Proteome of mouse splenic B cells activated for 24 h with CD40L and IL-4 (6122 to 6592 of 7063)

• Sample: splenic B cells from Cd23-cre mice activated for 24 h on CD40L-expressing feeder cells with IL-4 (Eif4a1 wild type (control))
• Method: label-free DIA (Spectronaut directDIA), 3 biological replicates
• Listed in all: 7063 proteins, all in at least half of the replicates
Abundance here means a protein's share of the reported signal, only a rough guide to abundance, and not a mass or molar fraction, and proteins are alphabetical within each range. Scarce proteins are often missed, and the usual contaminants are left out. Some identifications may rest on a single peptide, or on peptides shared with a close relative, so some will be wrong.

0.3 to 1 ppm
Abca3 (Phospholipid-transporting ATPase ABCA3); Abcd4 (Lysosomal cobalamin transporter ABCD4); Abcg3 (ATP-binding cassette sub-family G member 3); Abhd17a (Alpha/beta hydrolase domain-containing protein 17A); Abl2 (Tyrosine-protein kinase ABL2); Abr (Active breakpoint cluster region-related protein); Adnp2 (Activity-dependent neuroprotector homeobox protein 2); Aff4 (AF4/FMR2 family member 4); Agpat4 (1-acyl-sn-glycerol-3-phosphate acyltransferase delta); Agtpbp1 (Cytosolic carboxypeptidase 1); Aktip (AKT-interacting protein); Alg14 (UDP-N-acetylglucosamine transferase subunit ALG14); Ampd3 (AMP deaminase 3); Ankrd11 (Ankyrin repeat domain-containing protein 11); Ankrd29 (Ankyrin repeat domain 29); Anks3 (Ankyrin repeat and SAM domain-containing protein 3).
Antkmt (Adenine nucleotide translocase lysine N-methyltransferase); Anxa3 (Annexin A3); Ap3m2 (AP-3 complex subunit mu-2); Ap4b1 (AP-4 complex subunit beta-1); Arel1 (Apoptosis-resistant E3 ubiquitin protein ligase 1); Arhgap18 (Rho GTPase-activating protein 18); Arid5b (AT-rich interactive domain-containing protein 5B); Arl6ip1 (ADP-ribosylation factor-like protein 6-interacting protein 1); Arln (Sarcoplasmic/endoplasmic reticulum calcium ATPase regulator ARLN); Arsa (Arylsulfatase A); Arsb (Arylsulfatase B); Asic5 (Bile acid-sensitive ion channel); Atf2 (Cyclic AMP-dependent transcription factor ATF-2); Atg12 (Ubiquitin-like protein ATG12); Atp11b (Phospholipid-transporting ATPase IF); Atxn1 (Ataxin-1).
Atxn7l3b (Ataxin-7-like protein 3B); Bahd1 (Bromo adjacent homology domain-containing 1 protein); Bcr (Breakpoint cluster region protein); Bdp1 (Transcription factor TFIIIB component B'' homolog); Bin3 (Bridging integrator 3); Bora (Protein aurora borealis); Borcs7 (BLOC-1-related complex subunit 7); Btd (Biotinidase); Btg1 (Protein BTG1); Cables2 (CDK5 and ABL1 enzyme substrate 2); Calcoco1 (Calcium-binding and coiled-coil domain-containing protein 1); Camsap2 (Calmodulin-regulated spectrin-associated protein 2); Capn15 (Calpain-15); Card6 (Caspase recruitment domain family, member 6); Casp8ap2 (CASP8-associated protein 2); Casp9 (Caspase-9).
Cavin1 (Caveolae-associated protein 1); Cbx7 (Chromobox protein homolog 7); Ccdc71 (Coiled-coil domain-containing protein 71); Ccsap (Centriole, cilia and spindle-associated protein); Cd163 (Scavenger receptor cysteine-rich type 1 protein M130); Cd2 (T-cell surface antigen CD2); Cd274 (Programmed cell death 1 ligand 1); Cd70 (CD70 antigen); Cdin1 (CDAN1-interacting nuclease 1); Cdk10 (Cyclin-dependent kinase 10); Cdkn2c (Cyclin-dependent kinase 4 inhibitor C); Cenpe (Centromere-associated protein E); Cenpt (Centromere protein T); Cenpu (Centromere protein U); Cep120 (Centrosomal protein of 120 kDa); Cep131 (Centrosomal protein of 131 kDa).
Cep20 (Centrosomal protein 20); Cep44 (Centrosomal protein of 44 kDa); Cep76 (Centrosomal protein of 76 kDa); Cep95 (Centrosomal protein of 95 kDa); Cers4 (Ceramide synthase 4); Chchd10 (Coiled-coil-helix-coiled-coil-helix domain-containing 10); Chtf8 (Chromosome transmission fidelity protein 8 homolog); Cisd3 (CDGSH iron-sulfur domain-containing protein 3, mitochondrial); Ckap2l (Cytoskeleton-associated protein 2-like); Cln3 (Battenin); Cmip (C-Maf-inducing protein); Cmtr2 (Cap-specific mRNA (nucleoside-2'-O-)-methyltransferase 2); Cnep1r1 (Nuclear envelope phosphatase-regulatory subunit 1); Cnst (Consortin); Cntnap1 (Contactin-associated protein 1); Cntrob (Centrobin).
Coa6 (Cytochrome c oxidase assembly factor 6 homolog); Creg1 (Protein CREG1); Crem (cAMP-responsive element modulator); Crls1 (Cardiolipin synthase (CMP-forming)); Crtap (Cartilage-associated protein); Cry1 (Cryptochrome-1); Cryzl2 (Quinone oxidoreductase-like protein 2); Ctrl (Chymopasin); Ctso (Cathepsin O); D3Ertd751e (UPF0462 protein C4orf33 homolog); Daam1 (Disheveled-associated activator of morphogenesis 1); Dcaf4 (DDB1 and CUL4-associated factor 4); Dcun1d2 (DCN1-like protein 2); Ddhd2 (Triacylglycerol hydrolase DDHD2); Dennd11 (DENN domain-containing protein 11); Dennd1a (DENN domain-containing protein 1A).
Dennd1b (DENN domain-containing protein 1B); Depdc5 (GATOR1 complex protein DEPDC5); Desi2 (Deubiquitinase DESI2); Dgka (Diacylglycerol kinase alpha); Dgke (Diacylglycerol kinase epsilon); Dhrsx (Polyprenol dehydrogenase); Dmac2 (Distal membrane-arm assembly complex protein 2); Dmac2l (ATP synthase subunit s, mitochondrial); Dnaaf2 (Protein kintoun); Dnajb2 (DnaJ homolog subfamily B member 2); Dnm3 (Dynamin-3); Dnmt3b (DNA (cytosine-5)-methyltransferase 3B); Dock9 (Dedicator of cytokinesis protein 9); Dop1a (Protein DOP1A); Dtwd1 (tRNA-uridine aminocarboxypropyltransferase 1); Dzip3 (E3 ubiquitin-protein ligase DZIP3).
E2f3 (Transcription factor E2F3); Eapp (E2F-associated phosphoprotein); Ece1 (Endothelin-converting enzyme 1); Ect2 (Protein ECT2); Edem3 (ER degradation-enhancing alpha-mannosidase-like protein 3); Egr3 (Early growth response protein 3); Eif4ebp2 (Eukaryotic translation initiation factor 4E-binding protein 2); Emp3 (Epithelial membrane protein 3); Esrra (Steroid hormone receptor ERR1); Exd2 (Exonuclease 3'-5' domain-containing protein 2); Fads1 (Acyl-CoA (8-3)-desaturase); Fahd1 (Oxaloacetate tautomerase FAHD1, mitochondrial); Fam104a (Family with sequence similarity 104, member A); Fam193b (Protein FAM193B); Fam204a (Protein FAM204A); Fam76a (Protein FAM76A).
Fbrs (Probable fibrosin-1); Fbxl15 (F-box/LRR-repeat protein 15); Fbxl18 (F-box and leucine-rich repeat protein 18); Fbxl20 (F-box/LRR-repeat protein 20); Fbxo30 (F-box only protein 30); Fbxo45 (F-box/SPRY domain-containing protein 1); Fbxw8 (F-box/WD repeat-containing protein 8); Fcrl5 (Fc receptor-like protein 5); Fitm2 (Acyl-coenzyme A diphosphatase FITM2); Fkbpl (FK506-binding protein-like); Flot2 (Flotillin-2); Fndc3a (Fibronectin type-III domain-containing protein 3A); Foxn3 (Forkhead box protein N3); Frmpd4 (FERM and PDZ domain-containing protein 4); Fuca1 (Tissue alpha-L-fucosidase); Fv1 (Friend virus susceptibility protein 1).
Gabbr1 (Gamma-aminobutyric acid type B receptor subunit 1); Galns (N-acetylgalactosamine-6-sulfatase); Galnt11 (Polypeptide N-acetylgalactosaminyltransferase 11); Galnt4 (Polypeptide N-acetylgalactosaminyltransferase 4); Gca (Grancalcin); Gdap2 (Ganglioside-induced differentiation-associated protein 2); Gemin8 (Gem-associated protein 8); Gen1 (Flap endonuclease GEN homolog 1); Ggnbp2 (Gametogenetin-binding protein 2); Ggt1 (Glutathione hydrolase 1 proenzyme); Gimap6 (GTPase IMAP family member 6); Gla (Alpha-galactosidase A); Glcci1 (Glucocorticoid-induced transcript 1 protein); Glrx2 (Glutaredoxin-2, mitochondrial); Glt8d1 (Glycosyltransferase 8 domain-containing protein 1); Gng12 (Guanine nucleotide-binding protein G(I)/G(S)/G(O) subunit gamma-12).
Gpr107 (Protein GPR107); Gpr143 (G-protein coupled receptor 143); Gse1 (Genetic suppressor element 1); Gstcd (Glutathione S-transferase C-terminal domain-containing protein); H6pd (GDH/6PGL endoplasmic bifunctional protein); Haspin (Serine/threonine-protein kinase haspin); Hdhd3 (Haloacid dehalogenase-like hydrolase domain-containing protein 3); Heca (Hdc homolog, cell cycle regulator); Hide1 (Protein HIDE1); Hjurp (Holliday junction recognition protein); Hmbox1 (Homeobox-containing protein 1); Hmga2 (High mobility group protein HMGI-C); Hnrnpll (Heterogeneous nuclear ribonucleoprotein L-like); Homer1 (Homer protein homolog 1); Hook2 (Protein Hook homolog 2); Hps1 (BLOC-3 complex member HPS1).
Hs2st1 (Heparan sulfate 2-O-sulfotransferase 1); Icmt (Protein-S-isoprenylcysteine O-methyltransferase); Idnk (Probable gluconokinase); Ifitm3 (Interferon-induced transmembrane protein 3); Ift22 (Intraflagellar transport protein 22 homolog); Ikbip (Inhibitor of nuclear factor kappa-B kinase-interacting protein); Il17ra (Interleukin-17 receptor A); Il1r2 (Interleukin-1 receptor type 2); Il1rap (Interleukin-1 receptor accessory protein); Ing1 (Inhibitor of growth protein 1); Ing4 (Inhibitor of growth protein 4); Inpp4b (Type II inositol 3,4-bisphosphate 4-phosphatase); Inppl1 (Phosphatidylinositol 3,4,5-trisphosphate 5-phosphatase 2); Irak2 (Interleukin-1 receptor-associated kinase-like 2); Isoc2b (Isochorismatase domain-containing protein 2B); Itgb1bp1 (Integrin beta-1-binding protein 1).
Itgb3bp (Centromere protein R); Jade3 (Protein Jade-3); Jakmip2 (Janus kinase and microtubule-interacting protein 2); Jchain (Immunoglobulin J chain); Jmy (Junction-mediating and -regulatory protein); Josd2 (Josephin-2); Jtb (Protein JTB); Kdm5b (Lysine-specific demethylase 5B); Kdm8 (Bifunctional peptidase and arginyl-hydroxylase JMJD5); Kidins220 (Kinase D-interacting substrate 220); Kif16b (Kinesin-like protein KIF16B); Kif18b (Kinesin-like protein KIF18B); Klf13 (Krueppel-like factor 13); Klhdc10 (Kelch domain-containing protein 10); Knstrn (Small kinetochore-associated protein); Kxd1 (KxDL motif-containing protein 1).
Ldb1 (LIM domain-binding protein 1); Ldhb (L-lactate dehydrogenase B chain); Lig4 (DNA ligase 4); Lin54 (Protein lin-54 homolog); Lmo7 (LIM domain only 7); Lpcat2 (Lysophosphatidylcholine acyltransferase 2); Lpcat4 (Lysophospholipid acyltransferase LPCAT4); Lsm10 (U7 snRNA-associated Sm-like protein LSm10); Macir (Macrophage immunometabolism regulator); Manea (Glycoprotein endo-alpha-1,2-mannosidase); Mapk11 (Mitogen-activated protein kinase 11); Marchf6 (E3 ubiquitin-protein ligase MARCHF6); Mast4 (Microtubule-associated serine/threonine-protein kinase 4); Mbip (MAP3K12-binding inhibitory protein 1); Mbnl3 (Muscleblind-like protein 3); Mcee (Methylmalonyl-CoA epimerase, mitochondrial).
Mcfd2 (Multiple coagulation factor deficiency protein 2 homolog); Mcrip2 (MAPK regulated corepressor interacting protein 2); Med11 (Mediator of RNA polymerase II transcription subunit 11); Mef2b (Myocyte-specific enhancer factor 2B); Mettl15 (12S rRNA N(4)-cytidine methyltransferase METTL15); Mettl9 (Protein-L-histidine N-pros-methyltransferase); Mfge8 (Lactadherin); Mgat5 (Alpha-1,6-mannosylglycoprotein 6-beta-N-acetylglucosaminyltransferase A); Mgst1 (Microsomal glutathione S-transferase 1); Mib1 (E3 ubiquitin-protein ligase MIB1); Mindy1 (Ubiquitin carboxyl-terminal hydrolase MINDY-1); Mllt6 (Myeloid/lymphoid or mixed-lineage leukemia); Mlx (Max-like protein X); Mmp20 (Matrix metalloproteinase-20); Mon1a (Vacuolar fusion protein MON1 homolog A); Mpnd (MPN domain-containing protein).
Mprip (Myosin phosphatase Rho-interacting protein); Mrm2 (rRNA methyltransferase 2, mitochondrial); Mterf4 (Transcription termination factor 4, mitochondrial); Mtg2 (Mitochondrial ribosome-associated GTPase 2); Mtrf1l (Peptide chain release factor 1-like, mitochondrial); Naaa (N-acylethanolamine-hydrolyzing acid amidase); Nabp1 (SOSS complex subunit B2); Naga (Alpha-N-acetylgalactosaminidase); Nagpa (N-acetylglucosamine-1-phosphodiester alpha-N-acetylglucosaminidase); Natd1 (Protein NATD1); Nbr1 (Next to BRCA1 gene 1 protein); Nck2 (Cytoplasmic protein NCK2); Ncoa1 (Nuclear receptor coactivator 1); Ncoa7 (Nuclear receptor coactivator 7); Nek1 (Serine/threonine-protein kinase Nek1); Nek3 (Serine/threonine-protein kinase Nek3).
Net1 (Neuroepithelial cell-transforming gene 1 protein); Nfxl1 (Nuclear transcription factor, X-box-binding-like 1); Nlrx1 (NLR family member X1); Nmes1 (Normal mucosa of esophagus-specific gene 1 protein); Nprl3 (GATOR1 complex protein NPRL3); Ntaq1 (Protein N-terminal glutamine amidohydrolase); Nudt1 (Oxidized purine nucleoside triphosphate hydrolase); Nudt7 (Peroxisomal coenzyme A diphosphatase NUDT7); Nudt8 (Mitochondrial coenzyme A diphosphatase NUDT8); Oma1 (Metalloendopeptidase OMA1, mitochondrial); P01662 (Ig kappa chain V-III region ABPC 22/PC 9245); P01674 (Ig kappa chain V-III region PC 2154); P01786 (Ig heavy chain V region MOPC 47A); P03976 (Ig kappa chain V-II region 17S29.1); P18524 (Ig heavy chain V region RF); Padi2 (Protein-arginine deiminase type-2).
Patz1 (POZ (BTB) and AT hook-containing zinc finger 1); Paxx (Protein PAXX); Pcgf5 (Polycomb group RING finger protein 5); Pcmtd2 (Protein-L-isoaspartate O-methyltransferase domain-containing protein 2); Pcnx3 (Pecanex-like protein 3); Pdha2 (Pyruvate dehydrogenase E1 component subunit alpha, testis-specific form, mitochondrial); Pdk4 ([Pyruvate dehydrogenase (acetyl-transferring)] kinase isozyme 4, mitochondrial); Pdss2 (All trans-polyprenyl-diphosphate synthase PDSS2); Pdzd11 (PDZ domain-containing protein 11); Peds1 (Plasmanylethanolamine desaturase 1); Pex1 (Peroxisomal ATPase PEX1); Pex26 (Peroxisome assembly protein 26); Pfkfb2 (6-phosphofructo-2-kinase/fructose-2,6-bisphosphatase 2); Pgghg (Protein-glucosylgalactosylhydroxylysine glucosidase); Phf12 (PHD finger protein 12); Phf19 (PHD finger protein 19).
Phf20 (PHD finger protein 20); Phkg2 (Phosphorylase b kinase gamma catalytic chain, liver/testis isoform); Phlpp2 (PH domain leucine-rich repeat-containing protein phosphatase 2); Phyh (Phytanoyl-CoA dioxygenase, peroxisomal); Pigg (Phosphatidylinositol glycan anchor biosynthesis, class G); Pigh (Phosphatidylinositol N-acetylglucosaminyltransferase subunit H); Pigm (GPI alpha-1,4-mannosyltransferase I, catalytic subunit); Pknox1 (Homeobox protein PKNOX1); Pla2g15 (Lysosomal phospholipase A and acyltransferase); Plagl2 (PLAGL2); Plcb3 (1-phosphatidylinositol 4,5-bisphosphate phosphodiesterase beta-3); Plpp6 (Polyisoprenoid diphosphate/phosphate phosphohydrolase PLPP6); Poll (DNA polymerase lambda); Polr2f (DNA-directed RNA polymerases I, II, and III subunit RPABC2); Pop7 (Ribonuclease P protein subunit p20); Ppm1l (Protein phosphatase 1L).
Ppp1r16b (Protein phosphatase 1 regulatory inhibitor subunit 16B); Prepl (Prolyl endopeptidase-like); Prkx (cAMP-dependent protein kinase catalytic subunit PRKX); Proser1 (Proline and serine-rich protein 1); Prr12 (Proline-rich protein 12); Prr14l (Proline-rich 14-like); Psenen (Gamma-secretase subunit PEN-2); Psrc1 (Proline/serine-rich coiled-coil protein 1); Ptpn12 (Tyrosine-protein phosphatase non-receptor type 12); Ptpn9 (Tyrosine-protein phosphatase non-receptor type 9); Pttg1 (Securin); Pttg1ip (Pituitary tumor-transforming gene 1 protein-interacting protein); Q149G0 (UPF0561 protein C2orf68 homolog); Q3TEI4 (Uncharacterized protein C15orf39 homolog); Q5XFZ0 (UPF0711 protein C18orf21 homolog); Q8C708 (Transmembrane protein C16orf54 homolog).
Q91V76 (Ester hydrolase C11orf54 homolog); Q9CR55 (UPF0547 protein C16orf87 homolog); R3hdm2 (R3H domain-containing protein 2); R3hdm4 (R3H domain-containing protein 4); Rab19 (Ras-related protein Rab-19); Rab29 (Ras-related protein Rab-7L1); Rab3ip (Rab-3A-interacting protein); Rara (Retinoic acid receptor alpha); Rbfa (Putative ribosome-binding factor A, mitochondrial); Rbl2 (Retinoblastoma-like protein 2); Rbm12b1 (RNA-binding protein 12B-A); Rbm48 (RNA-binding protein 48); Recql4 (ATP-dependent DNA helicase Q4); Rest (RE1-silencing transcription factor); Rexo1 (RNA exonuclease 1 homolog); Rft1 (Man(5)GlcNAc(2)-PP-dolichol translocation protein RFT1).
Rgp1 (RAB6A-GEF complex partner protein 2); Rhbdd1 (Rhomboid-related protein 4); Rlf (Rearranged L-myc fusion sequence); Rnf10 (E3 ubiquitin-protein ligase RNF10); Rnf13 (E3 ubiquitin-protein ligase RNF13); Rnf135 (E3 ubiquitin-protein ligase RNF135); Rnf169 (E3 ubiquitin-protein ligase RNF169); Rnf170 (E3 ubiquitin-protein ligase RNF170); Rnf216 (E3 ubiquitin-protein ligase RNF216); Rnf34 (E3 ubiquitin-protein ligase RNF34); Rnf5 (E3 ubiquitin-protein ligase RNF5); Rogdi (Protein rogdi homolog); Rrm2b (Ribonucleoside-diphosphate reductase subunit M2 B); Rspry1 (RING finger and SPRY domain-containing protein 1); Rusc1 (AP-4 complex accessory subunit RUSC1); Rwdd2b (RWD domain-containing protein 2B).
S100a14 (Protein S100-A14); S100pbp (S100P-binding protein); Scimp (SLP adapter and CSK-interacting membrane protein); Scrn3 (Secernin-3); Sec22a (Vesicle-trafficking protein SEC22a); Sema4a (Semaphorin-4A); Senp8 (Sentrin-specific protease 8); Sfmbt1 (Scm-like with four MBT domains protein 1); Sft2d2 (Vesicle transport protein SFT2B); Sft2d3 (Vesicle transport protein SFT2C); Sgk3 (Serine/threonine-protein kinase Sgk3); Shfl (Shiftless antiviral inhibitor of ribosomal frameshifting protein homolog); Shisa8 (Protein shisa-8); Siva1 (Apoptosis regulatory protein Siva); Slc20a1 (Sodium-dependent phosphate transporter 1); Slc23a2 (Solute carrier family 23 member 2).
Slc25a28 (Mitoferrin-2); Slc30a4 (Probable proton-coupled zinc antiporter SLC30A4); Slc35a1 (CMP-sialic acid transporter); Slc35b1 (Solute carrier family 35 member B1); Slc35b4 (Nucleotide sugar transporter SLC35B4); Slc35f2 (Solute carrier family 35 member F2); Slc37a2 (Glucose-6-phosphate exchanger SLC37A2); Slc38a7 (Sodium-coupled neutral amino acid transporter 7); Slc39a11 (Zinc transporter ZIP11); Slc39a14 (Metal cation symporter ZIP14); Slc43a3 (Equilibrative nucleobase transporter 1); Slc4a2 (Anion exchange protein 2); Slc9a1 (Sodium/hydrogen exchanger 1); Slfn8 (Schlafen family member 8); Slx4ip (Protein SLX4IP); Snrk (SNF-related serine/threonine-protein kinase).
Snrnp35 (U11/U12 small nuclear ribonucleoprotein 35 kDa protein); Snx19 (Sorting nexin-19); Socs2 (Suppressor of cytokine signaling 2); Sp4 (Transcription factor Sp4); Spc25 (Kinetochore protein Spc25); Spindoc (Spindlin interactor and repressor of chromatin-binding protein); Srebf2 (Sterol regulatory element-binding protein 2); Srpk3 (SRSF protein kinase 3); St14 (Suppressor of tumorigenicity 14 protein homolog); Stk11 (Serine/threonine-protein kinase STK11); Stk25 (Serine/threonine-protein kinase 25); Sun1 (SUN domain-containing protein 1); Svil (Supervillin); Tanc2 (Protein TANC2); Tatdn2 (TatD DNase domain-containing 2); Tbc1d14 (TBC1 domain family member 14).
Tbc1d4 (TBC1 domain family member 4); Tbc1d7 (TBC1 domain family member 7); Tdrd7 (Tudor domain-containing protein 7); Them4 (Acyl-coenzyme A thioesterase THEM4); Tlcd1 (TLC domain-containing protein 1); Tle4 (Transducin-like enhancer protein 4); Tm2d3 (TM2 domain-containing protein 3); Tm6sf1 (Transmembrane 6 superfamily member 1); Tmed3 (Transmembrane emp24 domain-containing protein 3); Tmem120a (Transmembrane protein 120A); Tmem143 (Transmembrane protein 143); Tmem175 (Endosomal/lysosomal proton channel TMEM175); Tmem186 (Transmembrane protein 186); Tmem223 (Transmembrane protein 223); Tmem242 (Transmembrane protein 242); Tmem41a (Transmembrane protein 41A).
Tmem68 (DGAT1/2-independent enzyme synthesizing storage lipids); Tmem9b (Transmembrane protein 9B); Tnfrsf10b (Tumor necrosis factor receptor superfamily member 10B); Tnip2 (TNFAIP3-interacting protein 2); Tns3 (Tensin-3); Tom1l2 (TOM1-like protein 2); Top3a (DNA topoisomerase 3-alpha); Topors (E3 ubiquitin-protein ligase Topors); Tpgs1 (Tubulin polyglutamylase complex subunit 1); Trappc6a (Trafficking protein particle complex subunit 6A); Trim35 (E3 ubiquitin-protein ligase TRIM35); Tstd3 (Thiosulfate sulfurtransferase/rhodanese-like domain-containing protein 3); Ttc13 (Tetratricopeptide repeat domain 13); Ttc14 (Tetratricopeptide repeat protein 14); Twsg1 (Twisted gastrulation protein homolog 1); Txndc16 (Thioredoxin domain-containing protein 16).
Txnip (Thioredoxin-interacting protein); Txnl4b (Thioredoxin-like protein 4B); Ubxn8 (UBX domain-containing protein 8); Unkl (Putative E3 ubiquitin-protein ligase UNKL); Upf3a (UPF3 regulator of nonsense transcripts homolog A (Yeast)); Usp30 (Ubiquitin carboxyl-terminal hydrolase 30); Usp37 (Ubiquitin carboxyl-terminal hydrolase 37); Usp46/Usp12 (Ubiquitin carboxyl-terminal hydrolase 46); Utrn (Utrophin); Uvssa (UV-stimulated scaffold protein A); Uxs1 (UDP-glucuronic acid decarboxylase 1); Vps26b (Vacuolar protein sorting-associated protein 26B); Vps37c (Vacuolar protein sorting-associated protein 37C); Wdfy3 (WD repeat and FYVE domain-containing protein 3); Wdr20 (WD repeat-containing protein 20); Wdr41 (WD repeat-containing protein 41).
Wdr90 (WD repeat-containing protein 90); Xaf1 (XIAP-associated factor 1); Zbtb14 (Zinc finger and BTB domain-containing protein 14); Zbtb17 (Zinc finger and BTB domain-containing protein 17); Zbtb38 (CtBP-interacting BTB zinc finger protein); Zbtb9 (Zinc finger and BTB domain-containing protein 9); Zdhhc3 (Palmitoyltransferase ZDHHC3); Zfand3 (AN1-type zinc finger protein 3); Zfp36l2 (mRNA decay activator protein ZFP36L2); Zfp646 (Zinc finger protein 646); Zfpm1 (Zinc finger protein ZFPM1); Zfy1 (Zinc finger Y-chromosomal protein 1); Zkscan1 (Zinc finger protein with KRAB and SCAN domains 1); Zmym5 (Zinc finger MYM-type protein 5); Znf428 (Zinc finger protein 428); Znf451 (E3 SUMO-protein ligase ZNF451).
Znf48 (Zinc finger protein 48); Znf513 (Zinc finger protein 513); Znf524 (Zinc finger protein 524); Znf639 (Zinc finger protein 639); Znf654 (Zinc finger protein 654); Zranb3 (DNA annealing helicase and endonuclease ZRANB3); Zscan26 (Zinc finger and SCAN domain-containing protein 26).